## Chlorocebus sabaeus TCERG1, Transcription elongation regulator 1

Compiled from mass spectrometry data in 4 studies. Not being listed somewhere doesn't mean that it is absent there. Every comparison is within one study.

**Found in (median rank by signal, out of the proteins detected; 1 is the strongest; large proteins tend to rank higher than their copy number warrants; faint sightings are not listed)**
Vero E6 cells (Chlorocebus sabaeus with Severe acute respiratory syndrome coronavirus 2)	no. 1100 of 4400 (3 studies, 330 to 2700)
Vero E6 cells	no. 1600 of 5100 (2 studies, 380 to 2800)
COS-7 cells	no. 2000 of 7900 (1 study)